**Protein content of human triple-negative breast cancer cell lines MFM223 and MDA-MB-231 (1 to 231 of 6938)**

Whole-cell proteins were measured from two human triple-negative breast cancer cell lines and pooled here. MDA-MB-231 is a widely used basal-like, mesenchymal-type line. MFM223 is a non-basal line that expresses the androgen receptor (luminal androgen receptor subtype). The study set out to compare ferroptosis-related features, an iron-dependent form of cell death driven by lipid peroxidation, across these triple-negative subtypes.

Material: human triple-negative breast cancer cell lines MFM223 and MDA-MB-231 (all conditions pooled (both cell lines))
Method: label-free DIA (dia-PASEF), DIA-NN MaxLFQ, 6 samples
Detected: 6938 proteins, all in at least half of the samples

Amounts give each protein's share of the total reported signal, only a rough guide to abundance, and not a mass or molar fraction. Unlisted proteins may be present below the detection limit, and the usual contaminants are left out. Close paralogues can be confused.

gene name	accession	protein name	amount (%)	seen in
H4C1	P62805	Histone H4	5.6	6/6
ACTB/ACTG1	P60709	Actin, cytoplasmic 1	3.5	6/6
ACTA2	P62736	Actin, aortic smooth muscle	1.3	6/6
PFN1	P07737	Profilin-1	1.1	6/6
HSP90AB1	P08238	Heat shock protein HSP 90-beta	1.1	6/6
PKM	P14618	Pyruvate kinase PKM	0.98	6/6
EEF1A1	P68104	Elongation factor 1-alpha 1	0.88	6/6
H1-4/H1-3/H1-2	P10412	Histone H1.4	0.87	6/6
AGR2	O95994	Anterior gradient protein 2 homolog	0.84	6/6
LDHA	P00338	L-lactate dehydrogenase A chain	0.81	6/6
TPM4	P67936	Tropomyosin alpha-4 chain	0.77	6/6
TUBA1B/TUBA1A	P68363	Tubulin alpha-1B chain	0.75	6/6
RPS27A	P62979	Ubiquitin-ribosomal protein eS31 fusion protein	0.71	6/6
TUBB	P07437	Tubulin beta chain	0.68	6/6
VIM	P08670	Vimentin	0.64	6/6
ANXA5	P08758	Annexin A5	0.6	6/6
TXN	P10599	Thioredoxin	0.59	6/6
HNRNPA2B1	P22626	Heterogeneous nuclear ribonucleoproteins A2/B1	0.53	6/6
MIF	P14174	Macrophage migration inhibitory factor	0.53	6/6
ANXA2	P07355	Annexin A2	0.53	6/6
KRT19	P08727	Keratin, type I cytoskeletal 19	0.53	6/6
HNRNPA1	P09651	Heterogeneous nuclear ribonucleoprotein A1	0.5	6/6
TPI1	P60174	Triosephosphate isomerase	0.47	6/6
PRDX6	P30041	Peroxiredoxin-6	0.46	6/6
ENO1	P06733	Alpha-enolase	0.46	6/6
KRT8	P05787	Keratin, type II cytoskeletal 8	0.45	6/6
CFL1	P23528	Cofilin-1	0.44	6/6
HSP90AA1	P07900	Heat shock protein HSP 90-alpha	0.4	6/6
ARF5	P84085	ADP-ribosylation factor 5	0.4	6/6
DDX17	Q92841	Probable ATP-dependent RNA helicase DDX17	0.39	6/6
TAGLN2	P37802	Transgelin-2	0.38	6/6
VDAC2	P45880	Non-selective voltage-gated ion channel VDAC2	0.38	6/6
YWHAZ	P63104	14-3-3 protein zeta/delta	0.37	6/6
ANXA1	P04083	Annexin A1	0.37	6/6
PPIA	P62937	Peptidyl-prolyl cis-trans isomerase A	0.37	6/6
ALDOA	P04075	Fructose-bisphosphate aldolase A	0.37	6/6
H2BC12/H2BC12L/H2BC5/…	O60814	Histone H2B type 1-K	0.36	6/6
AHNAK2	Q8IVF2	Protein AHNAK2	0.35	6/6
RAN	P62826	GTP-binding nuclear protein Ran	0.34	6/6
NPM1	P06748	Nucleophosmin	0.32	6/6
FKBP1A	P62942	Peptidyl-prolyl cis-trans isomerase FKBP1A	0.31	6/6
CALM1/CALM2/CALM3	P0DP23	Calmodulin-1	0.31	6/6
NME2	P22392	Nucleoside diphosphate kinase B	0.3	6/6
EEF2	P13639	Elongation factor 2	0.3	6/6
YWHAE	P62258	14-3-3 protein epsilon	0.29	6/6
LMNA	P02545	Prelamin-A/C	0.29	6/6
EIF4A1	P60842	Eukaryotic initiation factor 4A-I	0.29	6/6
PRDX1	Q06830	Peroxiredoxin-1	0.29	6/6
KRT18	P05783	Keratin, type I cytoskeletal 18	0.24	6/6
HNRNPU	Q00839	Heterogeneous nuclear ribonucleoprotein U	0.24	6/6
RPS25	P62851	Small ribosomal subunit protein eS25	0.24	6/6
RPS3	P23396	Small ribosomal subunit protein uS3	0.24	6/6
H2BC26	Q8N257	Histone H2B type 3-B	0.23	6/6
SLC25A5	P05141	ADP/ATP translocase 2	0.23	6/6
YWHAB	P31946	14-3-3 protein beta/alpha	0.23	6/6
UBA1	P22314	Ubiquitin-like modifier-activating enzyme 1	0.23	6/6
KRT7	P08729	Keratin, type II cytoskeletal 7	0.23	6/6
RPL18	Q07020	Large ribosomal subunit protein eL18	0.22	6/6
RPS18	P62269	Small ribosomal subunit protein uS13	0.22	6/6
S100P	P25815	Protein S100-P	0.22	6/6
H1-5	P16401	Histone H1.5	0.22	3/6
SUB1	P53999	Activated RNA polymerase II transcriptional coactivator p15	0.22	6/6
MYL6B	P14649	Myosin light chain 6B	0.22	6/6
EEF1G	P26641	Elongation factor 1-gamma	0.22	6/6
HSPE1	P61604	10 kDa heat shock protein, mitochondrial	0.21	6/6
HSPA5	P11021	Endoplasmic reticulum chaperone BiP	0.21	6/6
RPL27A	P46776	Large ribosomal subunit protein uL15	0.21	6/6
RPS13	P62277	Small ribosomal subunit protein uS15	0.2	6/6
HNRNPK	P61978	Heterogeneous nuclear ribonucleoprotein K	0.2	6/6
HNRNPA3	P51991	Heterogeneous nuclear ribonucleoprotein A3	0.2	6/6
RPS4X	P62701	Small ribosomal subunit protein eS4, X isoform	0.2	6/6
CORO1B	Q9BR76	Coronin-1B	0.19	6/6
HSPA8	P11142	Heat shock cognate 71 kDa protein	0.19	6/6
S100A11	P31949	Protein S100-A11	0.19	6/6
PGK1	P00558	Phosphoglycerate kinase 1	0.19	6/6
FLNA	P21333	Filamin-A	0.18	6/6
ARHGDIA	P52565	Rho GDP-dissociation inhibitor 1	0.18	6/6
CANX	P27824	Calnexin	0.18	6/6
PCBP2	Q15366	Poly(rC)-binding protein 2	0.18	6/6
RPL7A	P62424	Large ribosomal subunit protein eL8	0.18	6/6
EZR	P15311	Ezrin	0.17	6/6
RPL14	P50914	Large ribosomal subunit protein eL14	0.17	6/6
NCL	P19338	Nucleolin	0.17	6/6
TPM3	P06753	Tropomyosin alpha-3 chain	0.17	6/6
RPL13	P26373	Large ribosomal subunit protein eL13	0.17	6/6
H2AZ1/H2AZ2	P0C0S5	Histone H2A.Z	0.17	6/6
SET	Q01105	Protein SET	0.16	6/6
ATP5F1A	P25705	ATP synthase F(1) complex subunit alpha, mitochondrial	0.16	6/6
AHNAK	Q09666	Neuroblast differentiation-associated protein AHNAK	0.16	6/6
ACTN4	O43707	Alpha-actinin-4	0.16	6/6
EIF5A	P63241	Eukaryotic translation initiation factor 5A-1	0.16	6/6
FBL	P22087	rRNA 2'-O-methyltransferase fibrillarin	0.16	6/6
DDX39B	Q13838	Spliceosome RNA helicase DDX39B	0.16	6/6
PGAM1	P18669	Phosphoglycerate mutase 1	0.16	6/6
RPS6	P62753	Small ribosomal subunit protein eS6	0.16	6/6
ELOB	Q15370	Elongin-B	0.15	6/6
PPIB	P23284	Peptidyl-prolyl cis-trans isomerase B	0.15	6/6
RPL35	P42766	Large ribosomal subunit protein uL29	0.15	6/6
AHCY	P23526	Adenosylhomocysteinase	0.15	6/6
HSPD1	P10809	60 kDa heat shock protein, mitochondrial	0.15	6/6
RPS16	P62249	Small ribosomal subunit protein uS9	0.15	6/6
ATP5F1B	P06576	ATP synthase F(1) complex subunit beta, mitochondrial	0.15	6/6
NMRAL1	Q9HBL8	NmrA-like family domain-containing protein 1	0.15	6/6
NME1	P15531	Nucleoside diphosphate kinase A	0.15	6/6
RPS20	P60866	Small ribosomal subunit protein uS10	0.15	6/6
RPL22	P35268	Large ribosomal subunit protein eL22	0.14	6/6
VCL	P18206	Vinculin	0.14	6/6
PRKCSH	P14314	Glucosidase 2 subunit beta	0.14	6/6
RPSA	P08865	Small ribosomal subunit protein uS2	0.14	6/6
MYL12B/MYL12A	O14950	Myosin regulatory light chain 12B	0.14	6/6
EEF1D	P29692	Elongation factor 1-delta	0.14	6/6
RACK1	P63244	Small ribosomal subunit protein RACK1	0.14	6/6
HDGF	P51858	Hepatoma-derived growth factor	0.14	6/6
RAB5C	P51148	Ras-related protein Rab-5C	0.14	6/6
RAB7A	P51149	Ras-related protein Rab-7a	0.14	6/6
ATP1A1	P05023	Sodium/potassium-transporting ATPase subunit alpha-1	0.14	6/6
WDR1	O75083	WD repeat-containing protein 1	0.14	6/6
RPL30	P62888	Large ribosomal subunit protein eL30	0.13	6/6
CHD3	Q12873	Chromodomain-helicase-DNA-binding protein 3	0.13	6/6
RPS21	P63220	Small ribosomal subunit protein eS21	0.13	6/6
GDI2	P50395	Rab GDP dissociation inhibitor beta	0.13	6/6
PCBP1	Q15365	Poly(rC)-binding protein 1	0.13	6/6
YWHAQ	P27348	14-3-3 protein theta	0.12	6/6
HSPA9	P38646	Stress-70 protein, mitochondrial	0.12	6/6
HNRNPC	P07910	Heterogeneous nuclear ribonucleoproteins C1/C2	0.12	6/6
RHOA	P61586	Transforming protein RhoA	0.12	6/6
SH3BGRL3	Q9H299	SH3 domain-binding glutamic acid-rich-like protein 3	0.12	6/6
LGALS1	P09382	Galectin-1	0.12	3/6
GPI	P06744	Glucose-6-phosphate isomerase	0.12	6/6
LDHB	P07195	L-lactate dehydrogenase B chain	0.12	3/6
NUDC	Q9Y266	Nuclear migration protein nudC	0.12	6/6
TBCA	O75347	Tubulin-specific chaperone A	0.11	6/6
HSP90B1	P14625	Endoplasmin	0.11	6/6
PDIA6	Q15084	Protein disulfide-isomerase A6	0.11	6/6
PGLS	O95336	6-phosphogluconolactonase	0.11	6/6
SNRPD3	P62318	Small nuclear ribonucleoprotein Sm D3	0.11	6/6
PLEC	Q15149	Plectin	0.11	6/6
CCT3	P49368	T-complex protein 1 subunit gamma	0.11	6/6
CLIC1	O00299	Chloride intracellular channel protein 1	0.11	6/6
SUMO2	P61956	Small ubiquitin-related modifier 2	0.11	6/6
RPS17	P08708	Small ribosomal subunit protein eS17	0.11	6/6
PA2G4	Q9UQ80	Proliferation-associated protein 2G4	0.11	6/6
RPL10/RPL10L	P27635	Large ribosomal subunit protein uL16	0.11	6/6
CSE1L	P55060	Exportin-2	0.11	6/6
GSTO1	P78417	Glutathione S-transferase omega-1	0.11	3/6
BCAP31	P51572	B-cell receptor-associated protein 31	0.1	6/6
TPM1	P09493	Tropomyosin alpha-1 chain	0.1	6/6
ACOT7	O00154	Cytosolic acyl coenzyme A thioester hydrolase	0.1	6/6
ANP32B	Q92688	Acidic leucine-rich nuclear phosphoprotein 32 family member B	0.1	6/6
MYH9	P35579	Myosin-9	0.1	6/6
RPS2	P15880	Small ribosomal subunit protein uS5	0.1	6/6
CNN3	Q15417	Calponin-3	0.1	6/6
CCT5	P48643	T-complex protein 1 subunit epsilon	0.1	6/6
CALU	O43852	Calumenin	0.1	6/6
JPT1	Q9UK76	Jupiter microtubule associated homolog 1	0.099	6/6
CSTB	P04080	Cystatin-B	0.099	6/6
P4HB	P07237	Protein disulfide-isomerase	0.098	6/6
RPL13A	P40429	Large ribosomal subunit protein uL13	0.097	6/6
CLTC	Q00610	Clathrin heavy chain 1	0.097	6/6
STMN1	P16949	Stathmin	0.095	6/6
CCT2	P78371	T-complex protein 1 subunit beta	0.095	6/6
XRCC5	P13010	X-ray repair cross-complementing protein 5	0.094	6/6
RPS3A	P61247	Small ribosomal subunit protein eS1	0.094	6/6
PTBP1	P26599	Polypyrimidine tract-binding protein 1	0.094	6/6
CACYBP	Q9HB71	Calcyclin-binding protein	0.093	6/6
STXBP5	Q5T5C0	Syntaxin-binding protein 5	0.093	6/6
SFPQ	P23246	Splicing factor, proline- and glutamine-rich	0.092	6/6
SNCG	O76070	Gamma-synuclein	0.092	6/6
RNH1	P13489	Ribonuclease inhibitor	0.091	6/6
PSME1	Q06323	Proteasome activator complex subunit 1	0.09	6/6
GNAS	P63092	Guanine nucleotide-binding protein G(s) subunit alpha isoforms short	0.09	6/6
DDX3X	O00571	ATP-dependent RNA helicase DDX3X	0.09	6/6
RBM3	P98179	RNA-binding protein 3	0.09	6/6
CCT8	P50990	T-complex protein 1 subunit theta	0.09	6/6
RPS8	P62241	Small ribosomal subunit protein eS8	0.09	6/6
ACP1	P24666	Low molecular weight phosphotyrosine protein phosphatase	0.09	6/6
CALR	P27797	Calreticulin	0.09	6/6
SRSF7	Q16629	Serine/arginine-rich splicing factor 7	0.089	6/6
VCP	P55072	Transitional endoplasmic reticulum ATPase	0.089	6/6
RAB11B	Q15907	Ras-related protein Rab-11B	0.089	6/6
HNRNPM	P52272	Heterogeneous nuclear ribonucleoprotein M	0.089	6/6
MDH2	P40926	Malate dehydrogenase, mitochondrial	0.088	6/6
UBE2V1	Q13404	Ubiquitin-conjugating enzyme E2 variant 1	0.088	6/6
RPL7	P18124	Large ribosomal subunit protein uL30	0.088	6/6
PTMS	P20962	Parathymosin	0.088	6/6
RPS15	P62841	Small ribosomal subunit protein uS19	0.086	6/6
PDIA3	P30101	Protein disulfide-isomerase A3	0.086	6/6
RPL6	Q02878	Large ribosomal subunit protein eL6	0.085	6/6
FLNB	O75369	Filamin-B	0.085	6/6
RAC2	P15153	Ras-related C3 botulinum toxin substrate 2	0.085	6/6
CDC42	P60953	Cell division control protein 42 homolog	0.084	6/6
TUFM	P49411	Elongation factor Tu, mitochondrial	0.083	6/6
RPL17	P18621	Large ribosomal subunit protein uL22	0.083	6/6
EIF3F	O00303	Eukaryotic translation initiation factor 3 subunit F	0.083	6/6
GOT2	P00505	Aspartate aminotransferase, mitochondrial	0.082	6/6
ILF2	Q12905	Interleukin enhancer-binding factor 2	0.082	6/6
LAMP1	P11279	Lysosome-associated membrane glycoprotein 1	0.082	6/6
RAB14	P61106	Ras-related protein Rab-14	0.082	6/6
RPL24	P83731	Large ribosomal subunit protein eL24	0.081	6/6
CHMP4B	Q9H444	Charged multivesicular body protein 4b	0.081	6/6
SLC25A3	Q00325	Solute carrier family 25 member 3	0.081	6/6
RPL4	P36578	Large ribosomal subunit protein uL4	0.08	6/6
HSPA4	P34932	Heat shock 70 kDa protein 4	0.08	6/6
S100A13	Q99584	Protein S100-A13	0.078	6/6
KHDRBS1	Q07666	KH domain-containing, RNA-binding, signal transduction-associated protein 1	0.078	6/6
EEF1B2	P24534	Elongation factor 1-beta	0.078	6/6
HSPA1A/HSPA1B	P0DMV8	Heat shock 70 kDa protein 1A	0.078	6/6
PHB1	P35232	Prohibitin 1	0.076	6/6
GSN	P06396	Gelsolin	0.076	6/6
RPL27	P61353	Large ribosomal subunit protein eL27	0.075	6/6
HMGB1	P09429	High mobility group protein B1	0.075	6/6
PAFAH1B3	Q15102	Platelet-activating factor acetylhydrolase IB subunit alpha1	0.075	6/6
RPL36	Q9Y3U8	Large ribosomal subunit protein eL36	0.075	6/6
RPL9	P32969	Large ribosomal subunit protein uL6	0.074	6/6
G6PD	P11413	Glucose-6-phosphate 1-dehydrogenase	0.074	6/6
KHSRP	Q92945	Far upstream element-binding protein 2	0.073	6/6
S100A10	P60903	Protein S100-A10	0.072	6/6
IQGAP1	P46940	Ras GTPase-activating-like protein IQGAP1	0.072	6/6
UGDH	O60701	UDP-glucose 6-dehydrogenase	0.072	6/6
RPS19	P39019	Small ribosomal subunit protein eS19	0.071	6/6
CDC37	Q16543	Hsp90 co-chaperone Cdc37	0.071	6/6
PAICS	P22234	Bifunctional phosphoribosylaminoimidazole carboxylase/phosphoribosylaminoimidazole succinocarboxamide synthetase	0.071	6/6
TMPO	P42166	Lamina-associated polypeptide 2, isoform alpha	0.07	6/6
STIP1	P31948	Stress-induced-phosphoprotein 1	0.07	6/6
RPL31	P62899	Large ribosomal subunit protein eL31	0.069	6/6
TRIM28	Q13263	Transcription intermediary factor 1-beta	0.069	6/6
PLS3	P13797	Plastin-3	0.069	6/6
PSMA7	O14818	Proteasome subunit alpha type-7	0.069	6/6
ANXA11	P50995	Annexin A11	0.069	6/6
ERP29	P30040	Endoplasmic reticulum resident protein 29	0.069	6/6
ANP32A	P39687	Acidic leucine-rich nuclear phosphoprotein 32 family member A	0.068	6/6

Histones, cytoplasmic actin, glycolytic enzymes such as pyruvate kinase, lactate dehydrogenase A and enolase, and chaperones lead the list, as expected for cultured cancer cells. Both vimentin and the epithelial keratins 8, 18 and 19 rank highly, in line with pooling a mesenchymal-like line with a more epithelial one, and the secreted luminal marker AGR2 is also prominent. Several peroxiredoxins and thioredoxin rank high as well, which is relevant to oxidative stress and ferroptosis. Values are each protein's share of the total measured intensity across both pooled cell lines, not absolute amounts.